# slirp, SRA stem-loop-interacting RNA-binding protein, Danio rerio

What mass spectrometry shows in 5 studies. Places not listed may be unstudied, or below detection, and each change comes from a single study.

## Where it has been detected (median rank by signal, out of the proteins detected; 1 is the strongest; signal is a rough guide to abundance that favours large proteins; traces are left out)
ventricle [#1300 of 5000 (1 study)]
atrium [#1600 of 5300 (1 study)]
larval trunk [#1900 of 5700 (1 study)]
PAC2 cells [#2500 of 6400 (1 study)]
eye [#1700 of 2700 (1 study)]
liver [#2400 of 5200 (1 study)]

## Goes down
zebrafish PAC2 embryonic cell line cultured cells | day 28 (late stationary phase) vs day 4 (early exponential phase) | 1.6x (n=3)
zebrafish PAC2 embryonic cell line cultured cells | day 18 (early stationary phase) vs day 7 (mid-exponential phase) | 1.8x (n=3)